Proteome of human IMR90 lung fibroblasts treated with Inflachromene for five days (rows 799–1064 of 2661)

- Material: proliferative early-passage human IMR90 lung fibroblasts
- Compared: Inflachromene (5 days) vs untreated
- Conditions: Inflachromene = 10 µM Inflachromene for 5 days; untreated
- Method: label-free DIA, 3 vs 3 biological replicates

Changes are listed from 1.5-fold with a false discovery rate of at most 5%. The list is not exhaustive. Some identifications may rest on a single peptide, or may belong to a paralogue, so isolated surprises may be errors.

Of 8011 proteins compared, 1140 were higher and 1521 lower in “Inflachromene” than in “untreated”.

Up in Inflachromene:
Symbol,Description,Fold,Same direction in
GPR155,Lysosomal cholesterol signaling protein,2.2×,3/3
VAMP3,Vesicle-associated membrane protein 3,2.2×,3/3
MAN2A1,Alpha-mannosidase 2,2.2×,3/3
PSMD10,26S proteasome non-ATPase regulatory subunit 10,2.2×,3/3
MXRA7,Matrix-remodeling-associated protein 7,2.2×,3/3
FMC1,Protein FMC1 homolog,2.2×,3/3
SLC39A11,Zinc transporter ZIP11,2.2×,3/3
GSTZ1,Maleylacetoacetate isomerase,2.2×,3/3
LAGE3,EKC/KEOPS complex subunit LAGE3,2.2×,3/3
TXNDC17,Thioredoxin domain-containing protein 17,2.2×,3/3
ALG2,"Alpha-1,3/1,6-mannosyltransferase ALG2",2.2×,3/3
PEX19,Peroxisomal biogenesis factor 19,2.2×,3/3
LYRM4,LYR motif-containing protein 4,2.2×,3/3
NEU1,Sialidase-1,2.2×,3/3
CHST7,Carbohydrate sulfotransferase 7,2.2×,3/3
RGMB,Repulsive guidance molecule B,2.2×,3/3
LYPLAL1,Lysophospholipase-like protein 1,2.2×,3/3
HINT2,Adenosine 5'-monophosphoramidase HINT2,2.2×,3/3
COL8A1,Collagen alpha-1(VIII) chain,2.2×,3/3
ALDH3A2,Aldehyde dehydrogenase family 3 member A2,2.2×,3/3
JAGN1,Protein jagunal homolog 1,2.1×,3/3
GSTM3,Glutathione S-transferase Mu 3,2.1×,3/3
NAA20,N-alpha-acetyltransferase 20,2.1×,3/3
HIBADH,"3-hydroxyisobutyrate dehydrogenase, mitochondrial",2.1×,3/3
IAH1,Isoamyl acetate-hydrolyzing esterase 1 homolog,2.1×,3/3
PEX11B,Peroxisomal membrane protein 11B,2.1×,3/3
TOMM7,Mitochondrial import receptor subunit TOM7 homolog,2.1×,3/3
PTS,6-pyruvoyl tetrahydrobiopterin synthase,2.1×,3/3
N6AMT1,,2.1×,3/3
MPV17,Mitochondrial inner membrane protein Mpv17,2.1×,3/3
GEMIN8,Gem-associated protein 8,2.1×,3/3
TNFSF4,Tumor necrosis factor ligand superfamily member 4,2.1×,3/3
DNAJC19,Mitochondrial import inner membrane translocase subunit TIM14,2.1×,3/3
FIS1,Mitochondrial fission 1 protein,2.1×,3/3
SLC35A4,,2.1×,3/3
UCHL1,Ubiquitin carboxyl-terminal hydrolase isozyme L1,2.1×,3/3
TMEM115,Transmembrane protein 115,2.1×,3/3
GM2A,Ganglioside GM2 activator,2.1×,3/3
SLC25A30,Kidney mitochondrial carrier protein 1,2.1×,3/3
ELOC,Elongin-C,2.1×,3/3
ATP5PO,"ATP synthase peripheral stalk subunit OSCP, mitochondrial",2.1×,3/3
SZRD1,SUZ RNA-binding domain-containing,2.1×,3/3
CSGALNACT2,Chondroitin sulfate N-acetylgalactosaminyltransferase 2,2.1×,3/3
DBI,Acyl-CoA-binding protein,2.1×,3/3
PDLIM4,PDZ and LIM domain protein 4,2.1×,3/3
NENF,Neudesin,2.1×,3/3
ATP5PD,"ATP synthase peripheral stalk subunit d, mitochondrial",2.1×,3/3
ABCC1,Multidrug resistance-associated protein 1,2.1×,3/3
MRPL53,Large ribosomal subunit protein mL53,2.1×,3/3
TMEM47,Transmembrane protein 47,2.1×,3/3
THSD1,Thrombospondin type-1 domain-containing protein 1,2.1×,3/3
DPCD,Protein DPCD,2.1×,3/3
STX4,Syntaxin-4,2.1×,3/3
DBT,"Lipoamide acyltransferase component of branched-chain alpha-keto acid dehydrogenase complex, mitochondrial",2.1×,3/3
GSTK1,Glutathione S-transferase kappa 1,2.1×,3/3
PIK3IP1,Phosphoinositide-3-kinase-interacting protein 1,2.1×,3/3
DPM3,Dolichol-phosphate mannosyltransferase subunit 3,2.1×,3/3
ABCC10,ATP-binding cassette sub-family C member 10,2.1×,3/3
TIMM13,Mitochondrial import inner membrane translocase subunit Tim13,2.1×,3/3
HEBP1,Heme-binding protein 1,2.1×,3/3
NDUFB11,"NADH dehydrogenase [ubiquinone] 1 beta subcomplex subunit 11, mitochondrial",2.1×,3/3
SERPINB7,Serpin B7,2.1×,3/3
SEC22B,Vesicle-trafficking protein SEC22b,2.1×,3/3
OSCP1,Protein OSCP1,2.1×,3/3
NECTIN3,Nectin-3,2.1×,3/3
NIPAL3,NIPA-like protein 3,2.1×,3/3
TFPI,Tissue factor pathway inhibitor,2.1×,3/3
COQ9,"Ubiquinone biosynthesis protein COQ9, mitochondrial",2.1×,3/3
COA3,"Cytochrome c oxidase assembly factor 3 homolog, mitochondrial",2.1×,3/3
ACOT8,Acyl-coenzyme A thioesterase 8,2.1×,3/3
ATP5MK,"ATP synthase F(0) complex subunit k, mitochondrial",2.1×,3/3
CASTOR1,Cytosolic arginine sensor for mTORC1 subunit 1,2.1×,3/3
CDC42EP2,Cdc42 effector protein 2,2.1×,3/3
PFN2,Profilin-2,2.1×,3/3
VTI1A,Vesicle transport through interaction with t-SNAREs homolog 1A,2.1×,3/3
BORCS8,BLOC-1-related complex subunit 8,2.1×,3/3
RNF141,RING finger protein 141,2.1×,3/3
PIGL,N-acetylglucosaminyl-phosphatidylinositol de-N-acetylase,2.1×,3/3
TMEM120A,Transmembrane protein 120A,2.1×,3/3
SMIM11,Small integral membrane protein 11,2×,3/3
PYCR3,Pyrroline-5-carboxylate reductase 3,2×,3/3
FKBP2,Peptidyl-prolyl cis-trans isomerase FKBP2,2×,3/3
CSTB,Cystatin-B,2×,3/3
SELENOK,Selenoprotein K,2×,3/3
ALDOA,Fructose-bisphosphate aldolase A,2×,3/3
EPS8L2,Epidermal growth factor receptor kinase substrate 8-like protein 2,2×,3/3
CTSB,Cathepsin B,2×,3/3
COTL1,Coactosin-like protein,2×,3/3
TLCD1,TLC domain-containing protein 1,2×,3/3
GAA,Lysosomal alpha-glucosidase,2×,3/3
PRAF2,PRA1 family protein 2,2×,3/3
EEF1B2,Elongation factor 1-beta,2×,3/3
UBE2V2,Ubiquitin-conjugating enzyme E2 variant 2,2×,3/3
TEX264,Testis-expressed protein 264,2×,3/3
CARD19,Caspase recruitment domain-containing protein 19,2×,3/3
NOP10,H/ACA ribonucleoprotein complex subunit 3,2×,3/3
RNF126,E3 ubiquitin-protein ligase RNF126,2×,3/3
PCDH9,Protocadherin-9,2×,3/3
CCNDBP1,Cyclin-D1-binding protein 1,2×,3/3
ANXA4,Annexin A4,2×,3/3
HYI,Putative hydroxypyruvate isomerase,2×,3/3
PFDN2,Prefoldin subunit 2,2×,3/3
BAD,Bcl2-associated agonist of cell death,2×,3/3
LAMTOR2,Ragulator complex protein LAMTOR2,2×,3/3
NDUFAF4,NADH dehydrogenase [ubiquinone] 1 alpha subcomplex assembly factor 4,2×,3/3
SNX12,Sorting nexin-12,2×,3/3
STK16,Serine/threonine-protein kinase 16,2×,3/3
PFDN5,Prefoldin subunit 5,2×,3/3
WDR73,Integrator complex assembly factor WDR73,2×,3/3
ARPC5,Actin-related protein 2/3 complex subunit 5,2×,3/3
SGSH,N-sulphoglucosamine sulphohydrolase,2×,3/3
MAN2B1,Lysosomal alpha-mannosidase,2×,3/3
SRI,Sorcin,2×,3/3
LAMA5,Laminin subunit alpha-5,2×,3/3
PKM,Pyruvate kinase PKM,2×,3/3
BET1,BET1 homolog,2×,3/3
SPRYD4,SPRY domain-containing protein 4,2×,3/3
MPC2,Mitochondrial pyruvate carrier 2,2×,3/3
GYS1,"Glycogen [starch] synthase, muscle",2×,3/3
ACYP1,Acylphosphatase-1,2×,3/3
ABCA1,Phospholipid-transporting ATPase ABCA1,2×,3/3
NIT1,Deaminated glutathione amidase,2×,3/3
COMMD6,COMM domain-containing protein 6,2×,3/3
SULF1,Extracellular sulfatase Sulf-1,2×,3/3
HSDL2,Hydroxysteroid dehydrogenase-like protein 2,2×,3/3
PNPLA6,Patatin-like phospholipase domain-containing protein 6,2×,3/3
GEMIN6,Gem-associated protein 6,2×,3/3
BDH2,Dehydrogenase/reductase SDR family member 6,2×,3/3
VPS25,Vacuolar protein-sorting-associated protein 25,2×,3/3
TPT1,Translationally-controlled tumor protein,2×,3/3
GSTM4,Glutathione S-transferase Mu 4,2×,3/3
POLR1D,,2×,3/3
CBR1,Carbonyl reductase [NADPH] 1,2×,3/3

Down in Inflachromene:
Gene,Protein name,Fold,Same direction in
GEM,GTP-binding protein GEM,2.8×,3/3
CEP131,Centrosomal protein of 131 kDa,2.7×,3/3
NTM,Neurotrimin,2.7×,3/3
MEIS1,Homeobox protein Meis1,2.7×,2/2
BAZ1B,Tyrosine-protein kinase BAZ1B,2.7×,3/3
SHROOM1,Protein Shroom1,2.7×,2/2
LIN54,Protein lin-54 homolog,2.7×,3/3
ATF2,Cyclic AMP-dependent transcription factor ATF-2,2.7×,3/3
MEX3A,RNA-binding protein MEX3A,2.7×,3/3
TUT1,Speckle targeted PIP5K1A-regulated poly(A) polymerase,2.7×,3/3
NPTX1,Neuronal pentraxin-1,2.7×,3/3
PLS1,Plastin-1,2.7×,3/3
ITGA6,Integrin alpha-6,2.7×,3/3
CD320,CD320 antigen,2.7×,3/3
F13A1,Coagulation factor XIII A chain,2.7×,3/3
MEF2A,Myocyte-specific enhancer factor 2A,2.7×,2/2
RAD17,Cell cycle checkpoint protein RAD17,2.7×,2/2
RPL38,Large ribosomal subunit protein eL38,2.7×,3/3
L3MBTL3,Lethal(3)malignant brain tumor-like protein 3,2.7×,3/3
MAP2K6,Dual specificity mitogen-activated protein kinase kinase 6,2.7×,3/3
CERK,Ceramide kinase,2.7×,3/3
COL3A1,Collagen alpha-1(III) chain,2.7×,3/3
ARG1,Arginase-1,2.7×,3/3
NEDD1,Protein NEDD1,2.7×,3/3
CSPG4,Chondroitin sulfate proteoglycan 4,2.7×,3/3
NID1,Nidogen-1,2.7×,3/3
ADGRA2,Adhesion G protein-coupled receptor A2,2.7×,3/3
BMPR2,Bone morphogenetic protein receptor type-2,2.7×,3/3
ZCCHC8,Zinc finger CCHC domain-containing protein 8,2.7×,3/3
LMOD1,Leiomodin-1,2.6×,3/3
SCARF2,Scavenger receptor class F member 2,2.6×,3/3
MTHFD2,"Bifunctional methylenetetrahydrofolate dehydrogenase/cyclohydrolase, mitochondrial",2.6×,3/3
EFS,Embryonal Fyn-associated substrate,2.6×,3/3
DYNC2I2,Cytoplasmic dynein 2 intermediate chain 2,2.6×,3/3
CSF1,Macrophage colony-stimulating factor 1,2.6×,3/3
RGPD6,,2.6×,3/3
RNASEH2C,Ribonuclease H2 subunit C,2.6×,3/3
IRF2BP2,Interferon regulatory factor 2-binding protein 2,2.6×,3/3
CLDN11,Claudin-11,2.6×,3/3
ELF2,ETS-related transcription factor Elf-2,2.6×,3/3
GABARAPL2,Gamma-aminobutyric acid receptor-associated protein-like 2,2.6×,3/3
ZBTB7A,Zinc finger and BTB domain-containing protein 7A,2.6×,3/3
AZGP1,Zinc-alpha-2-glycoprotein,2.6×,3/3
HLTF,Helicase-like transcription factor,2.6×,3/3
HMG20B,SWI/SNF-related matrix-associated actin-dependent regulator of chromatin subfamily E member 1-related,2.6×,3/3
SLC37A2,Glucose-6-phosphate exchanger SLC37A2,2.6×,2/2
EFEMP2,EGF-containing fibulin-like extracellular matrix protein 2,2.6×,3/3
EED,Polycomb protein EED,2.6×,3/3
RGN,Regucalcin,2.6×,3/3
ZDHHC9,Palmitoyltransferase ZDHHC9,2.6×,3/3
WRAP53,Telomerase Cajal body protein 1,2.5×,3/3
SQLE,Squalene monooxygenase,2.5×,3/3
TCF4,Transcription factor 4,2.5×,3/3
DSP,Desmoplakin,2.5×,3/3
LMNB1,Lamin-B1,2.5×,3/3
MAD2L2,Mitotic spindle assembly checkpoint protein MAD2B,2.5×,3/3
C1orf174,UPF0688 protein C1orf174,2.5×,3/3
BRD3,Bromodomain-containing protein 3,2.5×,2/2
GNL2,Nucleolar GTP-binding protein 2,2.5×,3/3
FADS2,Acyl-CoA 6-desaturase,2.5×,3/3
ANP32E,Acidic leucine-rich nuclear phosphoprotein 32 family member E,2.5×,3/3
CANT1,Soluble calcium-activated nucleotidase 1,2.5×,3/3
RBBP7,Histone-binding protein RBBP7,2.5×,3/3
CLK2,Dual specificity protein kinase CLK2,2.5×,2/2
JUP,Junction plakoglobin,2.5×,3/3
NUP50,Nuclear pore complex protein Nup50,2.5×,3/3
CHD1,Chromodomain-helicase-DNA-binding protein 1,2.5×,3/3
CHEK2,Serine/threonine-protein kinase Chk2,2.5×,3/3
BMAL1,Basic helix-loop-helix ARNT-like protein 1,2.5×,2/2
HLA-B,"HLA class I histocompatibility antigen, B alpha chain",2.5×,3/3
SAMD1,Sterile alpha motif domain-containing protein 1,2.5×,3/3
LIG3,DNA ligase 3,2.5×,3/3
SMC6,Structural maintenance of chromosomes protein 6,2.5×,3/3
HVCN1,Voltage-gated hydrogen channel 1,2.5×,3/3
RREB1,Ras-responsive element-binding protein 1,2.5×,3/3
USP13,Ubiquitin carboxyl-terminal hydrolase 13,2.5×,3/3
ELOVL5,Very long chain fatty acid elongase 5,2.5×,3/3
TRAF1,TNF receptor-associated factor 1,2.5×,3/3
TMEM119,Transmembrane protein 119,2.4×,3/3
ADNP,Activity-dependent neuroprotector homeobox protein,2.4×,3/3
XRCC1,DNA repair protein XRCC1,2.4×,3/3
TAX1BP1,Tax1-binding protein 1,2.4×,3/3
RPF1,Ribosome production factor 1,2.4×,3/3
ARRB2,Beta-arrestin-2,2.4×,3/3
SGMS2,Phosphatidylcholine:ceramide cholinephosphotransferase 2,2.4×,3/3
LOXL1,Lysyl oxidase homolog 1,2.4×,3/3
HOXB5,Homeobox protein Hox-B5,2.4×,3/3
BDKRB1,B1 bradykinin receptor,2.4×,3/3
LRP5,Low-density lipoprotein receptor-related protein 5,2.4×,2/2
NLGN2,Neuroligin-2,2.4×,3/3
MYO19,Unconventional myosin-XIX,2.4×,3/3
ECE1,Endothelin-converting enzyme 1,2.4×,3/3
TLE4,Transducin-like enhancer protein 4,2.4×,3/3
ZNF281,Zinc finger protein 281,2.4×,3/3
DHDDS,Dehydrodolichyl diphosphate synthase complex subunit DHDDS,2.4×,3/3
CIZ1,Cip1-interacting zinc finger protein,2.4×,3/3
NFATC2IP,NFATC2-interacting protein,2.4×,3/3
NUMA1,Nuclear mitotic apparatus protein 1,2.4×,3/3
SOCS6,Suppressor of cytokine signaling 6,2.4×,3/3
PIAS4,E3 SUMO-protein ligase PIAS4,2.4×,2/2
MARCKS,Myristoylated alanine-rich C-kinase substrate,2.4×,3/3
NAB1,NGFI-A-binding protein 1,2.4×,2/2
FERMT3,Fermitin family homolog 3,2.4×,3/3
APOE,Apolipoprotein E,2.4×,3/3
BNC2,Zinc finger protein basonuclin-2,2.4×,3/3
EHMT1,Histone-lysine N-methyltransferase EHMT1,2.4×,3/3
PIAS1,E3 SUMO-protein ligase PIAS1,2.4×,3/3
TSPAN14,Tetraspanin-14,2.4×,3/3
ZCCHC9,Zinc finger CCHC domain-containing protein 9,2.4×,3/3
MFSD14B,Hippocampus abundant transcript-like protein 1,2.3×,3/3
SP2,Transcription factor Sp2,2.3×,3/3
DEK,Protein DEK,2.3×,3/3
INHBA,Inhibin beta A chain,2.3×,3/3
NR2C2AP,Nuclear receptor 2C2-associated protein,2.3×,3/3
B3GNT2,"N-acetyllactosaminide beta-1,3-N-acetylglucosaminyltransferase 2",2.3×,3/3
ERI1,3'-5' exoribonuclease 1,2.3×,3/3
RSBN1L,Lysine-specific demethylase RSBN1L,2.3×,3/3
H1-5,Histone H1.5,2.3×,3/3
TASOR2,Protein TASOR 2,2.3×,3/3
CEMIP,Cell migration-inducing and hyaluronan-binding protein,2.3×,3/3
SAAL1,Protein SAAL1,2.3×,3/3
CEP192,Centrosomal protein of 192 kDa,2.3×,3/3
NDE1,Nuclear distribution protein nudE homolog 1,2.3×,3/3
COL5A1,Collagen alpha-1(V) chain,2.3×,3/3
EXOSC9,Exosome complex component RRP45,2.3×,3/3
PMS2,Mismatch repair endonuclease PMS2,2.3×,3/3
MCAM,Cell surface glycoprotein MUC18,2.3×,3/3
WIPF1,WAS/WASL-interacting protein family member 1,2.3×,3/3
DALRD3,DALR anticodon-binding domain-containing protein 3,2.3×,2/2
ACD,Adrenocortical dysplasia protein homolog,2.3×,3/3
CSN2,Beta-casein,2.3×,2/2
CCDC85C,Coiled-coil domain-containing protein 85C,2.3×,3/3
SKI,Ski oncogene,2.3×,3/3